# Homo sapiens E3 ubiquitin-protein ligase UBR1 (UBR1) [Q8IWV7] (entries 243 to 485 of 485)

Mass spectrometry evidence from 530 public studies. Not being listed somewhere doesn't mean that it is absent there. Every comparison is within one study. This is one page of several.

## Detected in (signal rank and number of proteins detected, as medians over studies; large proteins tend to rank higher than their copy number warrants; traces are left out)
- 293T cells (Homo sapiens with Severe acute respiratory syndrome coronavirus 2): #3700 of 7600 (1 study)
- midbrain organoids: #3400 of 6300 (1 study)
- colon goblet cells: #3600 of 6800 (1 study)
- NCI-H292 cells: #3300 of 6000 (1 study)
- kidney: #3500 of 6400 (1 study)
- BT-549 cells: #3600 of 7000 (1 study)
- HMC3 cells: #3900 of 8200 (1 study)
- T24 cells: #3800 of 7700 (2 studies, 3400 to 4200)
- 293T cells: #3800 of 7600 (1 study)
- patient-derived tumoroids: #3500 of 6600 (1 study)
- keratinocytes: #2800 of 4200 (1 study)
- embryoid bodies: #3700 of 7200 (1 study)
- OVCAR-3 cells: #4100 of 8700 (2 studies, 3800 to 4300)
- colon mucosa: #3100 of 4900 (1 study)
- 22Rv1 cells: #3400 of 6000 (5 studies, 2900 to 4900)
- MOLM-13 cells: #3800 of 7600 (2 studies, 3400 to 4200)
- HaCaT cells: #4000 of 8400 (3 studies, 3500 to 4800)
- CD34+ hematopoietic stem/progenitor cells: #3700 of 7000 (1 study)
- BE(2)-C cells: #3800 of 7400 (1 study)
- GSC456 glioblastoma stem cells: #3700 of 7000 (1 study)
- iPSC-derived macrophages: #4200 of 9100 (1 study)
- left ventricle: #3500 of 6200 (3 studies, 2000 to 3800)
- colorectal tumor: #4000 of 8000 (2 studies, 3800 to 4200)
- HepG2 cells: #3900 of 7800 (7 studies, 2800 to 5600)
- SK-N-BE(2) cells: #3600 of 6600 (2 studies, 3500 to 3700)
- cholangiocytes: #3800 of 7500 (1 study)
- vertebra bone marrow: #3300 of 5400 (1 study)
- kidney tubulointerstitium: #3700 of 6800 (1 study)
- pericytes: #3600 of 6500 (1 study)
- HUVEC: #4100 of 8500 (3 studies, 3800 to 5000)
- DLD-1 cells: #4100 of 8100 (2 studies, 3900 to 4200)
- retinal pigment epithelium: #3800 of 7100 (1 study)
- KCNR cells: #4200 of 8700 (1 study)
- NIH:OVCAR-3 cells: #3200 of 4900 (1 study)
- breast tumor: #3700 of 6700 (1 study)
- Ewing sarcoma xenograft tumors (Homo sapiens with Mus musculus): #3400 of 5600 (1 study)
- A1847 cells: #3000 of 4400 (1 study)
- MOLT-4 cells: #3200 of 5000 (1 study)
- colon: #3400 of 5600 (2 studies, 2900 to 3900)
- dermal fibroblasts: #3500 of 5800 (6 studies, 2700 to 3800)
- ML-2 cells: #3500 of 5800 (1 study)
- H441 cells: #4100 of 7700 (2 studies, 3600 to 4500)
- cancer-associated fibroblasts: #3800 of 6700 (2 studies, 3600 to 4000)
- KBM-7 cells: #4000 of 7500 (1 study)
- bone marrow plasma cells: #3600 of 5900 (1 study)
- Huh7 cells (Homo sapiens with Severe acute respiratory syndrome coronavirus 2): #4100 of 7600 (1 study)
- SW480 cells: #4200 of 8200 (4 studies, 3400 to 5700)
- articular chondrocytes: #4000 of 7200 (1 study)
- lung tumor: #3600 of 5900 (2 studies, 2500 to 4700)
- KYSE-270 cells: #4200 of 8300 (1 study)
- Huh7 cells: #4000 of 7400 (6 studies, 2600 to 6100)
- MCF-7 cells: #4100 of 7600 (12 studies, middle half 3000 to 4700)
- LX-2 cells: #4000 of 7300 (2 studies, 3800 to 4200)
- hippocampal graft (Homo sapiens with Mus musculus): #4100 of 7600 (1 study)
- Huh7 cells (Homo sapiens with MERS coronavirus): #3900 of 6900 (1 study)
- umbilical vein endothelial cells: #3600 of 5900 (2 studies, 3300 to 3900)
- SUM159PT cells: #3700 of 6000 (4 studies, 820 to 3800)
- NCI-H2030 cells: #4200 of 7900 (1 study)
- craniopharyngioma: #3500 of 5300 (1 study)
- cultured adipocytes: #3700 of 6000 (1 study)
- A549-hACE2 cells: #3900 of 6700 (1 study)
- iPSC-derived cardiomyocytes: #4500 of 8800 (2 studies, 4000 to 4900)
- KM12C cells: #3900 of 6800 (1 study)
- Calu-3 cells (Homo sapiens with Severe acute respiratory syndrome coronavirus 2): #4200 of 7500 (2 studies, 3900 to 4400)
- A549-hACE2 cells (Homo sapiens with Severe acute respiratory syndrome coronavirus 2): #3900 of 6700 (1 study)
- hCMEC/D3 cells: #3600 of 5500 (2 studies, 2200 to 4900)
- OE33 cells: #3500 of 5500 (1 study)
- Hs 578T cells: #3600 of 5500 (1 study)
- CaOV3 cells: #3400 of 5000 (1 study)
- MM.1S cells: #4000 of 6900 (4 studies, 2900 to 4700)
- A549 cells (Homo sapiens with Influenza B virus): #3500 of 5300 (1 study)
- A549 cells: #4200 of 7400 (12 studies, middle half 3800 to 4800)
- Ramos cells: #4000 of 6700 (2 studies, 3200 to 4700)
- pancreatic cancer cells: #4100 of 7000 (2 studies, 3000 to 5100)
- astrocytes (Homo sapiens with Severe acute respiratory syndrome coronavirus 2): #3600 of 5600 (1 study)
- MelJuSo cells: #4000 of 6700 (1 study)
- myocardium: #3800 of 6000 (1 study)
- astrocytes: #3600 of 5600 (1 study)
- adrenal gland: #4000 of 6900 (2 studies, 3800 to 4300)
- pericytes (Homo sapiens with Severe acute respiratory syndrome coronavirus 2): #3900 of 6500 (1 study)
- EOL-1 cells: #3700 of 5900 (1 study)
- pericytes (Homo sapiens with Human immunodeficiency virus 1 with Severe acute respiratory syndrome coronavirus 2): #3900 of 6500 (1 study)
- iPSC-derived dopaminergic neurons: #4600 of 8800 (1 study)
- iPSC-derived cardiac cells: #4100 of 6800 (1 study)
- right atrium: #3600 of 5200 (1 study)
- SIG-M5 cells: #3800 of 5800 (1 study)
- tumor: #3900 of 6200 (1 study)
- PL-21 cells: #3800 of 5700 (1 study)
- astrocytes (Homo sapiens with Human immunodeficiency virus 1 with Severe acute respiratory syndrome coronavirus 2): #3700 of 5600 (1 study)
- KM12SM cells: #4100 of 6700 (1 study)
- SNU-423 cells: #4100 of 6600 (1 study)
- HEK293T cells: #4300 of 7200 (18 studies, middle half 3100 to 4900)
- iPSC-derived midbrain progenitor cells: #4100 of 6700 (1 study)
- SKM-1 cells: #3900 of 6000 (1 study)
- PLB-985 cells: #3900 of 5900 (1 study)
- SEM cells: #4600 of 8100 (1 study)
- ovarian tumor: #4300 of 7300 (3 studies, 4000 to 4500)
- tumor pericytes: #3800 of 5600 (1 study)
- colorectal cancer organoids: #4100 of 6400 (1 study)
- SH-SY5Y cells: #4400 of 7500 (11 studies, middle half 2800 to 4500)
- pelvis bone marrow: #3800 of 5500 (1 study)
- Flp-In 293 cells: #4500 of 7700 (1 study)
- cerebral organoids: #4500 of 7500 (3 studies, 3500 to 5200)
- Hep3B2.1-7 cells: #4200 of 6600 (1 study)
- A431 cells: #4600 of 8000 (2 studies, 4200 to 5000)
- differentiated neural progenitor cells: #4000 of 5900 (1 study)
- cardiac endothelial cells: #4700 of 8400 (1 study)
- HaCaT cells (Homo sapiens with Human alphaherpesvirus 1): #3900 of 5800 (1 study)
- U1 cells (Homo sapiens with Human immunodeficiency virus 1): #4100 of 6400 (1 study)
- glioma stem cells: #4300 of 7000 (3 studies, 770 to 5800)
- A2780 cells: #4500 of 7600 (2 studies, 4300 to 4700)
- iPSC-derived astrocytes: #4300 of 6900 (3 studies, 4100 to 4700)
- KM12L4a cells: #3900 of 5600 (1 study)
- LP-1 cells: #4700 of 8100 (1 study)
- brain endothelial cells: #4800 of 8500 (1 study)
- liver spheroids: #4000 of 5900 (1 study)
- HEK293 Flp-In cells: #4800 of 8400 (1 study)
- liver endothelial cells: #4800 of 8400 (1 study)
- prostate cancer organoids: #4400 of 7100 (1 study)
- OPM-2 cells: #4700 of 8100 (1 study)
- T-REx-293 cells: #5000 of 8900 (1 study)
- NCI-H1975 cells: #4800 of 7900 (1 study)
- kidney endothelial cells: #4900 of 8500 (1 study)
- aortic endothelial cells: #5000 of 8600 (1 study)
- SKOV3-IP1 cells: #4300 of 6300 (1 study)
- MV4-11 cells: #5000 of 8400 (2 studies, 4700 to 5200)
- QBI-293 cells: #4500 of 7000 (1 study)
- lung endothelial cells: #5000 of 8500 (1 study)
- MFM223 and MDA-MB-231 cells: #4500 of 6900 (1 study)
- H460 cells: #4400 of 6500 (1 study)
- blood outgrowth endothelial cells: #5000 of 8300 (1 study)
- proximal tubular epithelial cells: #4400 of 6400 (1 study)
- jejunal enteroids: #4500 of 6700 (1 study)
- Flp-In T-REx 293 cells: #5000 of 8300 (1 study)
- leukemic stem/progenitor cells: #4900 of 7800 (1 study)
- A549-ACE2 cells (Homo sapiens with Severe acute respiratory syndrome coronavirus 2): #4400 of 6300 (1 study)
- endothelial colony forming cells: #5100 of 8300 (1 study)
- BLM cells: #4900 of 7700 (1 study)
- SK-MEL-2 cells: #4500 of 6600 (1 study)
- iPSC-derived endothelial cells: #4600 of 6700 (1 study)
- SW1463 cells: #5200 of 8600 (1 study)
- prostate cancer cells: #5600 of 9600 (1 study)
- pancreatic neuroendocrine neoplasm: #4800 of 7000 (1 study)
- gastric cancer cell lines: #5000 of 7500 (1 study)
- mobilized peripheral blood CD34+ cells: #5300 of 8300 (1 study)
- hESC-derived organoids: #4900 of 7200 (1 study)
- valve interstitial cells: #5100 of 7600 (1 study)
- head and neck squamous cell carcinoma tumor: #5700 of 9200 (1 study)
- NCI-H660 cells: #5900 of 9500 (1 study)

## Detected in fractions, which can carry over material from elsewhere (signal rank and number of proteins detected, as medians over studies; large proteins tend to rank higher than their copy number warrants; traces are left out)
- fibroblasts, cytosol (Homo sapiens with Murine respirovirus): #980 of 5900 (1 study)
- fibroblasts, cytosol: #1100 of 6100 (1 study)
- angular gyrus, sarkosyl-insoluble fraction: #1900 of 7500 (1 study)
- IMR-90 cells, insoluble fraction: #2100 of 7300 (1 study)

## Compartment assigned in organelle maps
- cytosol: U2OS cells, HEK293 cells, SGBS preadipocytes
- cytosol, including cytoskeleton: HCC827 cells, NCI-H322 cells, U251 cells

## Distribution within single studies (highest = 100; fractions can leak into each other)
- thyroid cancer cells 100, kidney cancer cell lines 63, skin cancer cell lines 61, stomach cancer cell lines 59, down to autonomic ganglia cancer cell lines 38
- SK-BR-3 cells 100, LCC2 cells 62, HCC1937 cells 54, HCC1954 cells 52, down to MCF7 cells 45
- HCC1419 cells 100, T47D cells 74, BT-20 cells 63, HCC38 cells 62, down to MCF7 cells 46
- hepatic stellate cells 100, liver sinusoidal endothelial cells 65, Kupffer cells 50, hepatocytes 14
- HEL92.1.7 cells 100, MM6 cells 59, SET-2 cells 59, UT-7 cells 57, down to Kasumi-1 cells 12
- A375 cells 100, G-361 cells 66, RPMI-7951 cells 64, SK-MEL-3 cells 43, down to SH-4 cells 27
- LPS141 cells 100, SK-MEL-147 cells 67, Jurkat cells 60, SK-MEL-2 cells 50, down to BLM cells 27
- Panc 10.05 cells 100, PANC-1 cells 94, HPAC cells 48, SW1990 cells 34, down to AsPC-1 cells 31
- MOLM-16 cells 100, K562 cells 33, NOMO-1 cells 24

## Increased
- cortical organoids (IDMA medium) vs undifferentiated iPSCs, in 10-week cortical organoids differentiated from human induced pluripotent stem cells vs human induced pluripotent stem cells (UCLiOO017-A-1 line): 1.7x (n=3)
- 14 days on 2D polystyrene vs day 0, in CD34-positive hematopoietic stem cells from mobilized peripheral blood of healthy donors, expanded in vitro: 1.5x (n=4)
- 14 days on 3D PDMS scaffolds vs day 0, in CD34-positive hematopoietic stem cells from mobilized peripheral blood of healthy donors, expanded in vitro: 1.5x (n=4)
- C6L-deleted vs wild-type vaccinia virus infection (12 h), in human HFFF-TERT fibroblasts: 1.6x (n=3)
- MG132 (from 2 h after infection) vs no MG132, in vaccinia virus infection at 12 h, in human HFFF-TERT fibroblasts: 1.5x (n=3)
- day 1 vs day 0 of neuronal differentiation, in H9 human embryonic stem cells differentiating into induced neurons by NGN2 induction: 1.5x (n=2)
- day 2 vs day 0 of neuronal differentiation, in H9 human embryonic stem cells differentiating into induced neurons by NGN2 induction: 1.4x (n=2)
- day 4 vs day 0 of neuronal differentiation, in H9 human embryonic stem cells differentiating into induced neurons by NGN2 induction: 1.5x (n=2)
- day 6 vs day 0 of neuronal differentiation, in H9 human embryonic stem cells differentiating into induced neurons by NGN2 induction: 1.3x (n=2)
- day 12 vs day 0 of neuronal differentiation, in H9 human embryonic stem cells differentiating into induced neurons by NGN2 induction: 1.4x (n=2)
- day 7 of neuronal induction vs undifferentiated iPSCs, in human iPSC-derived cells carrying doxycycline-inducible NGN2, cultured feeder-free: 2.2x (n=3)
- day 14 of neuronal induction vs undifferentiated iPSCs, in human iPSC-derived cells carrying doxycycline-inducible NGN2, cultured feeder-free: 2.1x (n=3)
- day 60 vs day 5 of maturation, cTnC D65A mutant, in human iPSC-derived cardiomyocytes: 3x (n=3)
- day 21 of neuronal differentiation vs undifferentiated iPSCs, in human KOLF2.1J iPSCs differentiated into neurons in culture: 1.6x (n=5)
- day 28 of neuronal differentiation vs undifferentiated iPSCs, in human KOLF2.1J iPSCs differentiated into neurons in culture: 1.7x (n=5)
- chronic BRAF-inhibitor resistant vs parental, both DMSO-treated, in human K029A melanoma cells: 1.5x (n=3)
- differentiation day 4 (96 h) vs proliferating myoblasts (day -1), in immortalized human KM155C25 skeletal muscle satellite cells: 1.4x (n=3)
- TGF-β1 (10 days) vs untreated, in human MCF10A cells: 1.3x (n=2)
- STARD7 shRNA knockdown vs control shRNA, in human MCF7 breast cancer cells: 1.8x (n=3)
- 100 nM crenolanib vs DMSO control, in extracellular vesicles secreted by human MOLM-14 acute myeloid leukemia cells: 1.6x (n=3)
- 5 uM brequinar (7 days) vs DMSO, in human PaTu-8902 pancreatic cancer cells: 1.5x (n=3)
- PC3 prostate cancer cells vs benign RWPE-1 cells, both in MEM, in human PC3 prostate cancer cells vs human RWPE-1 benign prostate epithelial cells: 2.1x (n=3)
- SW620 vs SW480 cells, in human SW620 colorectal adenocarcinoma cells vs human SW480 colorectal adenocarcinoma cells: 1.5x (n=3)
- MVA infection (12 h) vs mock-infected (12 h), in PMA-differentiated human THP-1 macrophages: 1.5x (n=2)
- MVA infection with cytosine arabinoside (12 h) vs mock-infected (12 h), in PMA-differentiated human THP-1 macrophages: 1.4x (n=2)
- CPSF6 knockdown vs non-silencing control, both at 37 °C, in human U-2 OS osteosarcoma cells: 1.6x (n=4)
- CPSF6 knockdown vs non-silencing control, both at 39 °C, in human U-2 OS osteosarcoma cells: 1.9x (n=4)

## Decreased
- PR8 wild-type influenza A virus infection vs mock, in human A549 cells: quantified only in mock (n=6)
- EBV infection (2 days) vs uninfected, in primary B cells isolated from human peripheral blood and cultured: 1.3x (n=3)
- EBV infection (4 days) vs uninfected, in primary B cells isolated from human peripheral blood and cultured: 1.6x (n=3)
- EBV infection (7 days) vs uninfected, in primary B cells isolated from human peripheral blood and cultured: 1.6x (n=3)
- EBV infection (14 days) vs uninfected, in primary B cells isolated from human peripheral blood and cultured: 1.5x (n=3)
- EBV infection (28 days) vs uninfected, in primary B cells isolated from human peripheral blood and cultured: 1.5x (n=3)
- invasive carcinoma vs FOXJ1-negative epithelium, in laser-microdissected epithelial cells from human fallopian tube lesions and high-grade serous carcinoma: 1.6x (n=6)
- Alzheimer's disease (Braak 4-6) vs non-demented controls (Braak 0-3), in frontal cortex tissue homogenates from human donors: 1.6x (n=30)
- vaccinia virus 12 h vs 18 h mock, in human HFFF-TERT fibroblasts: 1.4x (n=3)
- vaccinia virus 18 h vs 18 h mock, in human HFFF-TERT fibroblasts: 1.6x (n=3)
- venetoclax-azacitidine resistant subline vs parental, in human HL-60 acute myeloid leukemia cells: 1.8x (n=4)
- DMAG-17 (3 days) vs untreated, in proliferative early-passage human IMR90 lung fibroblasts: 1.8x (n=3)
- iPSC 201B7 vs parental dermal fibroblasts, in human induced pluripotent stem cells 201B7 vs human dermal fibroblasts HDF1388 in culture: 1.7x (n=3)
- HTT antisense oligonucleotide vs non-targeting control antisense oligonucleotide, in human iPSC-derived cortical neurons: quantified only in control ASO (n=5)
- day 5 vs day 3 of doxycycline-induced NGN3 differentiation, in human NGN3-inducible iPSC-derived neurons (NGN3m line) differentiated in culture: 1.5x (n=3)
- day 7 of differentiation vs day 0 iPSCs, in human Ff-I01 iPSCs differentiated into hepatocyte-like cells in 2D culture: 1.7x (n=3)
- day 9 of differentiation vs day 0 iPSCs, in human Ff-I01 iPSCs differentiated into hepatocyte-like cells in 2D culture: 1.4x (n=3)
- day 11 of differentiation vs day 0 iPSCs, in human Ff-I01 iPSCs differentiated into hepatocyte-like cells in 2D culture: 1.6x (n=3)
- day 13 of differentiation vs day 0 iPSCs, in human Ff-I01 iPSCs differentiated into hepatocyte-like cells in 2D culture: 1.5x (n=3); this study has 2 more such comparisons
- heat shock (1 h recovery) vs mock shock, in NP-40-soluble proteins of human K562 cells: 1.5x (n=3)
- heat shock (2 h recovery) vs mock shock, in NP-40-soluble proteins of human K562 cells: 1.6x (n=3)
- HOTAIRM1 shRNA knockdown vs non-target shRNA, in human LN-229 glioblastoma cells stably expressing shRNA: 1.6x (n=4)
- long-term zinc treatment vs untreated, in human PC-3 prostate cancer cells: 5.1x (n=3)

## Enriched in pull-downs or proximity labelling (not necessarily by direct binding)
- 3xFLAG-AMBRA1 pull-down vs 3xFLAG alone, both with pevonedistat, in anti-FLAG pull-downs from human BT-12 atypical teratoid rhabdoid tumor cells: 95x (n=5)
- 3xFLAG-AMBRA1 pull-down vs 3xFLAG alone, in anti-FLAG pull-downs from human BT-16 atypical teratoid rhabdoid tumor cells: quantified only in BT16 AMBRA1 (n=5)
- 3xFLAG-AMBRA1 pull-down vs 3xFLAG alone, both with pevonedistat, in anti-FLAG pull-downs from human BT-16 atypical teratoid rhabdoid tumor cells: 5.7x (n=5)
- 3xFLAG-AMBRA1 pull-down vs 3xFLAG alone, both with pevonedistat, in anti-FLAG pull-downs from human CHLA-06 atypical teratoid rhabdoid tumor cells: 2x (n=5)
- wild-type (0 h) CK1α pull-down vs CK1α knockout, in anti-CK1α immunoprecipitates from human cultured cells: 2x (n=4)
- wild-type (2 h) CK1α pull-down vs CK1α knockout, in anti-CK1α immunoprecipitates from human cultured cells: 2.2x (n=4)
- ubiquitin bait vs empty beads, in affinity enrichments from human HEK293 cell extracts: 1000x (n=3)
- pS65-ubiquitin bait vs empty beads, in affinity enrichments from human HEK293 cell extracts: 800x (n=3)
- non-hydrolyzable pS65-ubiquitin bait vs empty beads, in affinity enrichments from human HEK293 cell extracts: 840x (n=3)
- ubiquitin pull-down vs empty beads, in Strep-Tactin pull-downs from human HEK293T cell lysate: 2400x (n=3)
- Strep-tagged ubiquitin pull-down vs empty beads, in Strep-Tactin pull-downs from human HEK293T whole cell extract: 54x (n=3)
- GFP-TRIB2 pull-down vs GFP alone, in anti-GFP pull-downs from human HEK293T cells transiently expressing GFP-fusion proteins: quantified only in TRIB2 (n=3)
- EV RNA-tagged pull-down vs control, 3 h co-incubation, in RNA-binding protein pull-downs from human Jurkat T cells co-incubated with EVs from RBE cells: 7.6x (n=3)
- EV RNA-tagged pull-down vs control, 5 h co-incubation, in RNA-binding protein pull-downs from human Jurkat T cells co-incubated with EVs from RBE cells: 10x (n=3)
- MFN2 pull-down vs IgG control pull-down, in wild-type cells, in anti-MFN2 immunoprecipitations from human MShef11 embryonic stem cells vs anti-IgG control immunoprecipitations from human MShef11 embryonic stem cells: quantified only in WT MFN2 IP (n=3)

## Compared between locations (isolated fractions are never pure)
- nucleus vs cytosol, resting cells, in Homo sapiens CD4+ T cells: 3.1x lower (n=3)
- membrane/organelle fraction vs cytosol, resting cells, in Homo sapiens CD4+ T cells: 2x lower (n=3)
- foreskin fibroblasts vs H9 embryonic stem cells, in Homo sapiens: 1.3x higher (n=3)
- foreskin fibroblasts vs HS980 embryonic stem cells, in Homo sapiens: 1.3x higher (n=3)
- hepatic stellate cells vs hepatocytes, in Homo sapiens: 7.9x higher (n=3)
- HT-29 cells vs iPSCs, in Homo sapiens: 1.6x higher (n=3)
- liver sinusoidal endothelial cells vs hepatocytes, in Homo sapiens: 4.9x higher (n=3)

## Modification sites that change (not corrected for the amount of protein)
- S1038 phosphorylation (Q8IWV7): 10% serum (10 min) vs untreated, in human cardiac myocytes (HCM) in culture: 3.4x lower (n=4)
- S15 phosphorylation (Q8IWV7): 10% serum (10 min) vs untreated, in human ML-1 cells: 9.1x lower (n=4)
- S1593 phosphorylation (Q8IWV7): 10% serum (10 min) vs untreated, in human cardiac myocytes (HCM) in culture: 1.8x lower (n=4)
- T21 phosphorylation (Q8IWV7): 30 min anti-IgM stimulation vs unstimulated, both with DMSO solvent, in human BL-2 Burkitt lymphoma cells: 1.4x higher (n=2)
- T21 phosphorylation (Q8IWV7): 10% serum (10 min) vs untreated, in human cardiac myocytes (HCM) in culture: 1.6x higher (n=4)
- T21 phosphorylation (Q8IWV7): SCF (30 min) vs untreated, in human skin-derived mast cells cultured from skin: 1.9x higher (n=3)
- T21 phosphorylation (Q8IWV7): SCF (30 min) vs untreated, in human skin-derived mast cells cultured from foreskin tissue: 1.9x higher (n=3)